## Mvd (Diphosphomevalonate decarboxylase), Mesocricetus auratus [A0A1U7QIZ9]

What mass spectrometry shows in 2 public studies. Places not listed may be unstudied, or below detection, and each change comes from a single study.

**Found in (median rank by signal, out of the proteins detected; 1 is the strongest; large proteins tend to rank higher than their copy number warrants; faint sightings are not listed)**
- BHK-21 cells [#1800 of 7000 (1 study)]
- inferior colliculus [#2700 of 5000 (1 study)]

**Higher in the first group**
- hamster BHK-21 fibroblast cells | 4 °C cold exposure vs 37 °C | 1.5-fold (n=4)